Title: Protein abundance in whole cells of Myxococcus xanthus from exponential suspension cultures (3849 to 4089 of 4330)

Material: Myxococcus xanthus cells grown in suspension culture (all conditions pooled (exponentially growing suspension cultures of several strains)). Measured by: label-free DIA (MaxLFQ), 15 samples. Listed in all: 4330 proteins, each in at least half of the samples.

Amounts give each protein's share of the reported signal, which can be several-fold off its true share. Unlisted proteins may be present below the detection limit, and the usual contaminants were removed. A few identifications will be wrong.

Oxidoreductase, 2OG-Fe(II) oxygenase family (MXAN_0088) [Q1DG52]: 9.2 ppm; Activator of Hsp90 ATPase homologue 1/2-like C-terminal domain-containing protein (MXAN_4607) [Q1D3J8]: 9.2 ppm; Patatin-like phospholipase family protein (MXAN_2988) [Q1D826]: 9.2 ppm; Uncharacterized protein (MXAN_0604) [Q1DEQ1]: 9.1 ppm; UvrABC system protein C (uvrC) [Q1D921]: 9.1 ppm; Uncharacterized protein (MXAN_2653) [Q1D901]: 9.1 ppm; Hydrolase, TatD family (MXAN_1980) [Q1DAV8]: 9 ppm; Uncharacterized protein (MXAN_5842) [Q1D044]: 9 ppm; Hydrolase, alpha/beta fold family (MXAN_6875) [Q1CX83]: 9 ppm; Methyltransferase domain-containing protein (MXAN_0096) [Q1DG44]: 9 ppm; Putative chemotaxis protein methyltransferase CheR (MXAN_6948) [Q1CX10]: 9 ppm; Glycosyl transferase, group 1 family protein (MXAN_2362) [Q1D9U1]: 9 ppm; PilZ domain-containing protein (MXAN_5655) [Q1D0N0]: 9 ppm; UPF0033 domain-containing protein (MXAN_4068) [Q1D527]: 9 ppm; Transcriptional regulator, TetR family (MXAN_6369) [Q1CYN0]: 9 ppm; Putative lipoprotein (MXAN_4045) [Q1D549]: 9 ppm; Lantibiotic biosynthesis protein dehydration domain-containing protein (MXAN_0544) [Q1DEW0]: 8.9 ppm; Uncharacterized protein (MXAN_1498) [Q1DC73]: 8.9 ppm; HAMP domain/GAF domain/GGDEF domain protein (MXAN_2997) [Q1D817]: 8.9 ppm; Sodium:dicarboxylate symporter family protein (MXAN_2970) [Q1D844]: 8.9 ppm; TPR domain protein (MXAN_4639) [Q1D3G8]: 8.9 ppm; Uncharacterized protein (MXAN_2431) [Q1D9M2]: 8.9 ppm; tRNA-dihydrouridine synthase (MXAN_6304) [Q1CYU4]: 8.9 ppm; Response regulator (MXAN_0259) [Q1DFN3]: 8.8 ppm; tRNA uridine 5-carboxymethylaminomethyl modification enzyme MnmG (mnmG) [Q1CVH6]: 8.8 ppm; Tetratricopeptide repeat protein (MXAN_1737) [Q1DBI6]: 8.8 ppm; Oxidoreductase, zinc-binding dehydrogenase family (MXAN_2152) [Q1DAE8]: 8.8 ppm; Putative lipoprotein (MXAN_1117) [Q1DD96]: 8.8 ppm; Acyltransferase domain protein (MXAN_0902) [Q1DDW0]: 8.8 ppm; Putative serine/threonine protein kinase (MXAN_2059) [Q1DAN5]: 8.7 ppm.
Transcriptional regulator, LysR family (MXAN_1711) [Q1DBL1]: 8.7 ppm; DUF4123 domain-containing protein (MXAN_4169) [Q1D4S9]: 8.6 ppm; Homocysteine S-methyltransferase domain protein (MXAN_6160) [Q1CZ82]: 8.6 ppm; Uncharacterized protein (MXAN_0223) [Q1DFR8]: 8.6 ppm; Glyoxylase family protein (MXAN_1718) [Q1DBK4]: 8.6 ppm; Lipoxygenase domain-containing protein (MXAN_1745) [Q1DBH8]: 8.6 ppm; ATP-dependent helicase HrpA (hrpA) [Q1D7J3]: 8.5 ppm; Serine/threonine protein kinase (MXAN_0930) [Q1DDT2]: 8.5 ppm; JAB domain-containing protein (MXAN_0025) [Q1DGB5]: 8.5 ppm; Uncharacterized protein (MXAN_5061) [Q1D2A8]: 8.5 ppm; DnaJ domain protein (MXAN_3168) [Q1D7K2]: 8.5 ppm; Putative lipoprotein (MXAN_1298) [Q1DCR8]: 8.5 ppm; PilZ domain-containing protein (MXAN_3535) [Q1D6J4]: 8.5 ppm; Conserved domain protein (MXAN_4549) [Q1D3Q6]: 8.5 ppm; Glycosyl transferase (MXAN_1043) [Q1DDG9]: 8.5 ppm; Transcriptional regulator, MerR family (MXAN_0777) [Q1DE80]: 8.4 ppm; Putative multidrug resistance protein (MXAN_3444) [Q1D6T2]: 8.4 ppm; Histidine kinase (MXAN_6953) [Q1CX05]: 8.4 ppm; Cation efflux family protein (MXAN_3382) [Q1D6Z4]: 8.4 ppm; SpoIID/LytB domain protein (MXAN_4695) [Q1D3B2]: 8.4 ppm; Uncharacterized protein (MXAN_0890) [Q1DDX2]: 8.4 ppm; Putative ada regulatory protein (MXAN_2612) [Q1D942]: 8.3 ppm; Uncharacterized protein (MXAN_4381) [Q1D469]: 8.3 ppm; Methyltransferase type 11 domain-containing protein (MXAN_2243) [Q1DA59]: 8.3 ppm; Glyoxalase family protein (MXAN_1781) [Q1DBE4]: 8.2 ppm; Putative cell division ABC transporter, ATP-binding protein FtsE (MXAN_5748) [Q1D0D8]: 8.2 ppm; M23 peptidase domain protein (MXAN_2713) [Q1D8U3]: 8.2 ppm; TPR domain protein (MXAN_3017) [Q1D7Z7]: 8.2 ppm; Sigma-54 dependent transcriptional regulator, Fis family (MXAN_3692) [Q1D644]: 8.2 ppm; Methyltransferase, FkbM family (MXAN_0954) [Q1DDQ8]: 8.2 ppm.
GAF domain protein (MXAN_1164) [Q1DD49]: 8.2 ppm; Uncharacterized protein (MXAN_7464) [Q1CVK5]: 8.2 ppm; MoxR-vWA-beta-propeller ternary system domain-containing protein (MXAN_7008) [Q1CWV2]: 8.1 ppm; Histidine kinase (MXAN_6117) [Q1CZC1]: 8.1 ppm; Uncharacterized protein (MXAN_2039) [Q1DAQ5]: 8 ppm; Methylated-DNA--protein-cysteine methyltransferase (ogt) [Q1D943]: 8 ppm; tRNA modification GTPase MnmE (mnmE) [Q1CVG4]: 8 ppm; Putative xanthine dehydrogenase accessory factor (MXAN_3144) [Q1D7M6]: 8 ppm; SprT-like domain-containing protein (MXAN_6300) [Q1CYU8]: 8 ppm; B box-type domain-containing protein (MXAN_5709) [Q1D0H6]: 8 ppm; Uncharacterized protein (MXAN_7466) [Q1CVK3]: 8 ppm; Histidine kinase (sasS) [Q1DCW5]: 8 ppm; DNA mismatch repair protein MutS (mutS) [Q1D5J6]: 8 ppm; Response regulator (MXAN_6296) [Q1CYV2]: 8 ppm; VWFA domain-containing protein (MXAN_3197) [Q1D7H5]: 8 ppm; Putative endonuclease (MXAN_2418) [Q1D9N5]: 8 ppm; Putative membrane protein (MXAN_2295) [Q1DA07]: 7.9 ppm; Transcriptional regulator, LysR family (MXAN_5492) [Q1D138]: 7.8 ppm; Uncharacterized protein (MXAN_3360) [Q1D716]: 7.8 ppm; DUF1330 domain-containing protein (MXAN_3567) [Q1D6G6]: 7.8 ppm; Uncharacterized protein (MXAN_2810) [Q1D8J6]: 7.8 ppm; Putative lipoprotein (MXAN_6824) [Q1CXD2]: 7.8 ppm; Putative transcriptional regulator (MXAN_7319) [Q1CVZ1]: 7.8 ppm; ATP-dependent DNA helicase RecG (recG) [Q1D6X0]: 7.8 ppm; Oxidoreductase, Gfo/Idh/MocA family (MXAN_6492) [Q1CYA9]: 7.8 ppm; Protein ImpH/VasB (MXAN_4812) [Q1D300]: 7.8 ppm; Histidine kinase (MXAN_1190) [Q1DD24]: 7.7 ppm; Putative lipoprotein, RlpA family (MXAN_2558) [Q1D996]: 7.7 ppm; Maltose O-acetyltransferase (MXAN_3892) [Q1D5K1]: 7.7 ppm; JmjC domain-containing protein (MXAN_3626) [Q1D6B0]: 7.7 ppm.
Pseudouridine synthase (MXAN_3352) [Q1D724]: 7.7 ppm; PEGA domain-containing protein (MXAN_7177) [Q1CWD3]: 7.7 ppm; HNH nuclease domain-containing protein (MXAN_2171) [Q1DAC9]: 7.7 ppm; Putative transcriptional regulator (MXAN_7066) [Q1CWP4]: 7.7 ppm; Primosomal protein N' (priA) [Q1DCD8]: 7.6 ppm; ATP-grasp domain-containing protein (MXAN_5936) [Q1CZV0]: 7.6 ppm; DUF262 domain-containing protein (MXAN_0599) [Q1DEQ6]: 7.6 ppm; ADA regulatory protein (ada) [Q1CZY7]: 7.6 ppm; ROK family protein (MXAN_0299) [Q1DFJ4]: 7.5 ppm; Transglutaminase-like superfamily domain protein (MXAN_3359) [Q1D717]: 7.5 ppm; DUF2381 family protein (MXAN_1897) [Q1DB31]: 7.5 ppm; ABC transporter, permease protein (MXAN_5714) [Q1D0H1]: 7.5 ppm; Uncharacterized protein (MXAN_1517) [Q1DC54]: 7.5 ppm; Methyltransferase (MXAN_0682) [Q1DEH3]: 7.5 ppm; Probable RNA methyltransferase MXAN_6459 (MXAN_6459) [Q1CYE1]: 7.5 ppm; Glutamate synthase, small subunit (MXAN_3918) [Q1D5H5]: 7.5 ppm; JmjC domain protein (MXAN_4409) [Q1D443]: 7.4 ppm; Uncharacterized protein (MXAN_1309) [Q1DCQ7]: 7.4 ppm; BD-FAE-like domain-containing protein (MXAN_0913) [Q1DDU9]: 7.4 ppm; Uncharacterized protein (MXAN_3814) [Q1D5S7]: 7.4 ppm; Transcriptional regulator, TetR family (MXAN_4990) [Q1D2H7]: 7.4 ppm; ABC transporter, ATP-binding protein (MXAN_5699) [Q1D0I6]: 7.3 ppm; Uncharacterized protein (MXAN_6331) [Q1CYR7]: 7.3 ppm; Polyketide synthase (MXAN_3936) [Q1D5F7]: 7.3 ppm; Peptidase, M28 (Aminopeptidase S) family (MXAN_4599) [Q1D3K6]: 7.3 ppm; Putative lipoprotein (MXAN_6807) [Q1CXE9]: 7.3 ppm; Monovalent cation/proton antiporter, MnhG/PhaG family (MXAN_3864) [Q1D5M9]: 7.3 ppm; Outer membrane protein, OMP85 family (MXAN_5763) [Q1D0C3]: 7.3 ppm; Histidine kinase (phoR1) [Q1D333]: 7.2 ppm; Rhomboid family protein (MXAN_1119) [Q1DD94]: 7.2 ppm.
Uncharacterized protein (MXAN_5619) [Q1D0R5]: 7.2 ppm; Uncharacterized protein (MXAN_1403) [Q1DCG3]: 7.2 ppm; Uncharacterized protein (MXAN_0086) [Q1DG54]: 7.2 ppm; Putative lipoprotein (MXAN_4108) [Q1D4Y7]: 7.2 ppm; Putative acetyltransferase (MXAN_0147) [Q1DFZ3]: 7.1 ppm; Transcriptional regulator, MarR family (MXAN_1760) [Q1DBG3]: 7.1 ppm; Histidine kinase (MXAN_3974) [Q1D5B9]: 7.1 ppm; CHAT domain-containing protein (MXAN_7288) [Q1CW22]: 7.1 ppm; DUF3943 domain-containing protein (MXAN_5277) [Q1D1P4]: 7.1 ppm; Hydrolase, alpha/beta fold family (MXAN_5667) [Q1D0L8]: 7.1 ppm; Putative lipoprotein (MXAN_4523) [Q1D3T2]: 7 ppm; GMC oxidoreductase (MXAN_3925) [Q1D5G8]: 7 ppm; DUF488 domain-containing protein (MXAN_1806) [Q1DBC1]: 7 ppm; Histidine kinase (MXAN_7439) [Q1CVM9]: 7 ppm; Immunity MXAN-0049 protein domain-containing protein (MXAN_6544) [Q1CY57]: 6.9 ppm; DNA-binding response regulator (MXAN_4164) [Q1D4T4]: 6.9 ppm; Uncharacterized protein (MXAN_2195) [Q1DAA5]: 6.9 ppm; Putative lipase (MXAN_6277) [Q1CYW9]: 6.9 ppm; B12 binding domain/transcriptional regulator, MerR family (MXAN_0903) [Q1DDV9]: 6.9 ppm; Protein-glutamate methylesterase (frzG) [Q1D4V9]: 6.9 ppm; ATP synthase (MXAN_0401) [Q1DFA1]: 6.8 ppm; Uncharacterized protein (MXAN_0050) [Q1DG90]: 6.8 ppm; Phosphatidylglycerol lysyltransferase C-terminal domain-containing protein (MXAN_6818) [Q1CXD8]: 6.8 ppm; TonB C-terminal domain-containing protein (MXAN_7074) [Q1CWN6]: 6.8 ppm; Uncharacterized protein (MXAN_6445) [Q1CYF4]: 6.8 ppm; Transcriptional regulator (MXAN_0190) [Q1DFV1]: 6.8 ppm; Putative membrane protein (MXAN_2217) [Q1DA85]: 6.8 ppm; DnaJ domain protein (MXAN_0645) [Q1DEL0]: 6.8 ppm; Thiol-disulfide oxidoreductase DCC (MXAN_4998) [Q1D2G9]: 6.8 ppm; Uncharacterized protein (MXAN_6819) [Q1CXD7]: 6.8 ppm.
Aspartate ammonia-lyase (MXAN_3401) [Q1D6X5]: 6.8 ppm; PBS lyase HEAT-like repeat protein (MXAN_4754) [Q1D357]: 6.8 ppm; Conserved domain protein (MXAN_6683) [Q1CXS3]: 6.7 ppm; Putative lipoprotein (MXAN_4881) [Q1D2T5]: 6.7 ppm; Hemin ABC transporter, permease protein (hemU) [Q1DCP6]: 6.7 ppm; Peptidase M48 domain-containing protein (MXAN_5412) [Q1D1B4]: 6.7 ppm; Putative serine/threonine protein kinase (MXAN_7371) [Q1CVU5]: 6.7 ppm; Biopolymer transport protein, ExbD/TolR family (MXAN_4670) [Q1D3D7]: 6.7 ppm; Bacterial transcriptional activator domain-containing protein (MXAN_3497) [Q1D6N2]: 6.7 ppm; Putative radical SAM domain protein (MXAN_2901) [Q1D8B1]: 6.7 ppm; Heme exporter protein B (ccmB) [Q1D7B7]: 6.6 ppm; Putative RNA polymerase sigma-70 factor (MXAN_4535) [Q1D3S0]: 6.6 ppm; Response regulator (MXAN_7033) [Q1CWS7]: 6.5 ppm; Lipase (MXAN_0221) [Q1DFS0]: 6.5 ppm; Uncharacterized protein (MXAN_6254) [Q1CYZ0]: 6.5 ppm; RNA polymerase sigma-70 factor, ECF subfamily (MXAN_0947) [Q1DDR5]: 6.5 ppm; Transcriptional regulator, GntR family/aminotransferase, classes I and II family protein (MXAN_7072) [Q1CWN8]: 6.5 ppm; Lipid A deacylase LpxR family protein (MXAN_3807) [Q1D5T4]: 6.5 ppm; CBS domain protein (MXAN_2351) [Q1D9V2]: 6.5 ppm; Uncharacterized protein (MXAN_2865) [Q1D8E7]: 6.4 ppm; DUF3892 domain-containing protein (MXAN_2229) [Q1DA73]: 6.4 ppm; Sigma-54 dependent DNA-binding response regulator (MXAN_4252) [Q1D4J6]: 6.4 ppm; Response regulator (MXAN_1279) [Q1DCT7]: 6.4 ppm; Tetraacyldisaccharide 4'-kinase (MXAN_4708) [Q1D3A3]: 6.3 ppm; Uncharacterized protein (MXAN_5869) [Q1D017]: 6.3 ppm; Putative membrane protein (MXAN_2917) [Q1D895]: 6.3 ppm; Pirin family protein (MXAN_4840) [Q1D2X2]: 6.3 ppm; Developmental regulator SasN (sasN) [Q1DCX0]: 6.3 ppm; Uncharacterized protein (MXAN_3924) [Q1D5G9]: 6.3 ppm; Metallo-beta-lactamase domain-containing protein (MXAN_6634) [Q1CXX2]: 6.3 ppm.
Putative membrane protein (MXAN_0840) [Q1DE21]: 6.3 ppm; SHOCT domain-containing protein (MXAN_5051) [Q1D2B7]: 6.3 ppm; Iron-sulfur cluster-binding protein, Rieske family (MXAN_6572) [Q1CY29]: 6.2 ppm; Transcriptional regulator, TetR family (MXAN_4263) [Q1D4I5]: 6.2 ppm; Gas vesicle protein, GvpL/GvpF family (MXAN_1551) [Q1DC20]: 6.2 ppm; Beta-lactamase (MXAN_2321) [Q1D9Y2]: 6.2 ppm; VWA domain-containing protein (MXAN_2893) [Q1D8B9]: 6.2 ppm; M23 peptidase domain protein (MXAN_5829) [Q1D057]: 6.1 ppm; Zinc-finger domain-containing protein (MXAN_1660) [Q1DBR1]: 6.1 ppm; ABC-three component systems C-terminal domain-containing protein (MXAN_1904) [Q1DB24]: 6.1 ppm; Polymerase/histidinol phosphatase N-terminal domain-containing protein (MXAN_2739) [Q1D8R7]: 6.1 ppm; YhaN AAA domain-containing protein (MXAN_0148) [Q1DFZ2]: 6.1 ppm; Beta lactamase family protein (MXAN_7171) [Q1CWD9]: 6.1 ppm; TIGR02757 family protein (MXAN_2762) [Q1D8P4]: 6 ppm; Response regulator/GGDEF domain protein (MXAN_5366) [Q1D1F7]: 6 ppm; Peptidase, M10A/M12A subfamilies (MXAN_0805) [Q1DE55]: 6 ppm; Membrane protein, TerC family (MXAN_3478) [Q1D6Q0]: 6 ppm; PopC secretion inhibitor (popD) [Q1DFT4]: 6 ppm; Conserved domain protein (MXAN_0455) [Q1DF48]: 6 ppm; Putative serine/threonine protein kinase (MXAN_6545) [Q1CY56]: 6 ppm; Putative sigma-54 dependent transcriptional regulator (MXAN_0603) [Q1DEQ2]: 5.9 ppm; Putative lipoprotein (MXAN_4334) [Q1D4B5]: 5.9 ppm; Mercuric reductase, truncated (MXAN_0278) [Q1DFL4]: 5.9 ppm; Lipoprotein (MXAN_2486) [Q1D9G8]: 5.9 ppm; Sulfite reductase (cysJ) [Q1D9W8]: 5.9 ppm; Uncharacterized protein (MXAN_5329) [Q1D1J4]: 5.9 ppm; Histidine kinase (MXAN_7398) [Q1CVR8]: 5.9 ppm; Putative peroxidase, selenocysteine-containing (MXAN_3277) [Q1D797]: 5.9 ppm; Transcriptional regulator, TetR family (MXAN_0627) [Q1DEM8]: 5.8 ppm; 2-succinylbenzoate--CoA ligase (menE) [Q1D6J7]: 5.8 ppm.
YihY family protein (MXAN_5641) [Q1D0P3]: 5.8 ppm; Osmosensitive K+ channel His kinase sensor domain/universal stress domain protein (MXAN_0167) [Q1DFX3]: 5.8 ppm; Transcriptional regulator, AraC family (MXAN_0445) [Q1DF58]: 5.8 ppm; Sensory box histidine kinase/response regulator (MXAN_6855) [Q1CXA1]: 5.8 ppm; Ferrichrome ABC transporter, ATP-binding protein (MXAN_6569) [Q1CY32]: 5.8 ppm; Monooxygenase, flavin-binding family (MXAN_2872) [Q1D8E0]: 5.8 ppm; DnaK family protein (MXAN_5804) [Q1D082]: 5.8 ppm; Peptidase, M3 (Thimet oligopeptidase) family (MXAN_1381) [Q1DCI5]: 5.8 ppm; Transcriptional regulator, TetR family (MXAN_6256) [Q1CYY8]: 5.8 ppm; Putative lipoprotein (MXAN_2183) [Q1DAB7]: 5.7 ppm; Fatty acid desaturase family protein (MXAN_6958) [Q1CX00]: 5.7 ppm; Glycosyltransferase (MXAN_4996) [Q1D2H1]: 5.7 ppm; DUF721 domain-containing protein (MXAN_4031) [Q1D563]: 5.7 ppm; Transcriptional regulator, ArsR family (MXAN_6275) [Q1CYX1]: 5.7 ppm; Sensor histidine kinase/response regulator (MXAN_0229) [Q1DFR2]: 5.7 ppm; Iron ABC transporter, permease protein (MXAN_0771) [Q1DE86]: 5.7 ppm; Putative penicillin-binding protein (MXAN_7139) [Q1CWH1]: 5.7 ppm; Glutamyl-Q tRNA(Asp) synthetase (gluQ) [Q1DCU5]: 5.6 ppm; Putative amino acid ABC transporter, ATP-binding protein (MXAN_5502) [Q1D128]: 5.6 ppm; Serine/threonine kinase PKN13 (pkn13) [Q1DGB7]: 5.6 ppm; Transcriptional regulator, TetR family (MXAN_0832) [Q1DE29]: 5.6 ppm; Sensor histidine kinase/response regulator CheA3 (cheA3) [Q1D223]: 5.6 ppm; Uncharacterized protein (MXAN_7335) [Q1CVX5]: 5.6 ppm; 2-isopropylmalate synthase/homocitrate synthase family protein (MXAN_1284) [Q1DCT2]: 5.5 ppm; tRNA dimethylallyltransferase (miaA) [Q1D607]: 5.5 ppm; Transcriptional regulator, TetR family (MXAN_0665) [Q1DEJ0]: 5.5 ppm; Ferritin-like domain-containing protein (MXAN_3394) [Q1D6Y2]: 5.5 ppm; Uncharacterized protein (MXAN_4284) [Q1D4G4]: 5.4 ppm; Bacterial pre-peptidase C-terminal domain protein (MXAN_5800) [Q1D086]: 5.4 ppm; Putative pilus biogenesis operon protein (MXAN_0356) [Q1DFE3]: 5.4 ppm.
DNA-binding response regulator, LuxR family (MXAN_0311) [Q1DFI2]: 5.4 ppm.